# Tmem182 (Transmembrane protein 182), Mus musculus

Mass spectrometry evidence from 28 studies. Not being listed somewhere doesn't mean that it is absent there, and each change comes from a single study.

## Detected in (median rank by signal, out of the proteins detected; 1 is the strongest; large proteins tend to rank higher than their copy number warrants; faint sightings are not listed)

* gonadal white adipocytes  no. 1300 of 7600 (1 study)
* tibialis anterior muscle  no. 800 of 2800 (1 study)
* left ventricle  no. 1100 of 5000 (2 studies, 920 to 1300)
* gastrocnemius muscle  no. 1100 of 4100 (3 studies, 900 to 2400)
* skeletal muscle  no. 1100 of 3300 (9 studies, middle half 630 to 1200)
* epididymal white adipose tissue  no. 1600 of 6700 (2 studies, 1500 to 1700)
* heart  no. 1500 of 4900 (7 studies, 530 to 3200)
* subcutaneous white adipose tissue  no. 2000 of 6900 (2 studies, 1900 to 2100)
* brown adipose tissue  no. 2800 of 5600 (4 studies, 1800 to 3500)
* glomeruli  no. 4000 of 9700 (1 study)
* diaphragm  no. 3600 of 6100 (1 study)
* subcutaneous adipose tissue  no. 4800 of 8700 (1 study)
* visceral adipose tissue  no. 5100 of 8700 (1 study)

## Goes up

* high-fat diet-induced obesity vs chow-fed control, in inguinal white adipose tissue of adult male C57BL/6J mice: 2-fold (n=5)

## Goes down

* germline Ucp1 knockout vs wild type, in brown adipose tissue of adult mice: 1.5-fold (n=8)
* cold (5 °C) vs thermoneutral (30 °C), 3 weeks, in subcutaneous white adipose tissue of male C57BL/6J mice: 1.5-fold (n=5)